Title: A0A480JWG2, Calpain-2 catalytic subunit in Sus scrofa

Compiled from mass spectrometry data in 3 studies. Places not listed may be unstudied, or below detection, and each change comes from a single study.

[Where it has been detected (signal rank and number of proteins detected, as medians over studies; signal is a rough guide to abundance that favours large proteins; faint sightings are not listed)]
- heart: no. 250 of 1400 (1 study)
- oocytes: no. 430 of 1700 (1 study)
- pituitary gland: no. 850 of 6400 (1 study)